# TG 16:0_44:9

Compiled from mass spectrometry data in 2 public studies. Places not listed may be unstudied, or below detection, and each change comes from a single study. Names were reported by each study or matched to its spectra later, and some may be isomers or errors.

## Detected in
- liver (Mus musculus); 1 study
- liver tumor (Mus musculus); 1 study

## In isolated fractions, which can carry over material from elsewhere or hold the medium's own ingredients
- SH-SY5Y cells, endolysosomes (Homo sapiens); 1 study

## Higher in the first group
- liver of adult male C57BL/6N mice; high fat diet vs control diet, both PBS injected: 13× (n=4)
- hepatocellular carcinoma tumor tissue of adult male C57BL/6N mice vs liver of adult male C57BL/6N mice; tumor vs adjacent liver, high fat diet with diethylnitrosamine: 2.7× (n=4)